## Uncharacterized protein (CHLRE_07g339150v5) in Chlamydomonas reinhardtii

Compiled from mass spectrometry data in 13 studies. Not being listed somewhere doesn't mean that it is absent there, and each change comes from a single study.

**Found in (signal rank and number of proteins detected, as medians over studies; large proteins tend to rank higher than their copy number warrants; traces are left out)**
* cultured cells  rank 110 of 2600 (11 studies, middle half 88 to 200)

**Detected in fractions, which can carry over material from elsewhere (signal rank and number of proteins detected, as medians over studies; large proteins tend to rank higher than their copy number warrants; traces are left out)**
* cultured cells, membranes  rank 56 of 1800 (1 study)
* cultured cells, thylakoids  rank 260 of 2200 (1 study)

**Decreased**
* Chlamydomonas reinhardtii CC-4349 cells grown photoautotrophically | very low CO2 (24 h) vs high CO2, in wild type | 1.8-fold (n=6)